Title: Equus caballus AKR1A1 (Alcohol dehydrogenase (NADP+)-like protein)

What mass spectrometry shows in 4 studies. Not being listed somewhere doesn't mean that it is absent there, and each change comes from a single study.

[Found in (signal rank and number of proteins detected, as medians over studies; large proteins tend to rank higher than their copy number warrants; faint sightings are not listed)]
* yolk sac fluid | rank 22 of 660 (1 study)
* uterine fluid | rank 170 of 360 (1 study)
* synovial fluid | rank 230 of 670 (1 study)
* right atrium | rank 660 of 4800 (1 study)
* left atrium | rank 710 of 4500 (1 study)
* seminal plasma | rank 280 of 550 (1 study)
* right ventricle | rank 900 of 4600 (1 study)
* left ventricle | rank 1300 of 4500 (1 study)